**Drosophila melanogaster Cyp6d2 – Probable cytochrome P450 6d2**

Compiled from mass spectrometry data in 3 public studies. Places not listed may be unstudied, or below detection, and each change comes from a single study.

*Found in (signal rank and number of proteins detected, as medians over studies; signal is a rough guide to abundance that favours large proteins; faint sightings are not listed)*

  prepupa	#4500 of 6900 (1 study)

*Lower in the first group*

  fat body of third instar Drosophila melanogaster larvae | POLγ exonuclease-deficient mtDNA mutator vs tamas wild-type control | 2x (n=4)
  wing imaginal discs of third-instar larvae of Drosophila melanogaster | additional heterozygous Xrp1 M2-73 mutation vs RpS3 heterozygous mutant alone | 6.9x (n=3)